Zea mays LOC100284305 ADP/ATP translocase [B4FSA7]

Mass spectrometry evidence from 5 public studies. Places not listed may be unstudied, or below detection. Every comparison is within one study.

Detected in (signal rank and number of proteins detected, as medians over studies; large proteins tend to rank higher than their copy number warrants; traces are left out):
- root — #360 of 1000 (3 studies, 170 to 440)
- leaf — #560 of 1500 (3 studies, 540 to 960)

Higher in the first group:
- water stress vs well-watered, in leaves of drought-sensitive popcorn inbred line L61 (Zea mays var. everta): 1.8× (n=3)
- PEG osmotic stress vs control in sensitive line, in leaves of popcorn maize seedlings of the osmotic-sensitive inbred line 1877-3: 2.2× (n=3)

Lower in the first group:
- Herbaspirillum seropedicae HRC54 inoculation vs uninoculated, in roots of maize seedlings (var. Dekalb 7815) grown in CaCl2 solution: 1.5× (n=3)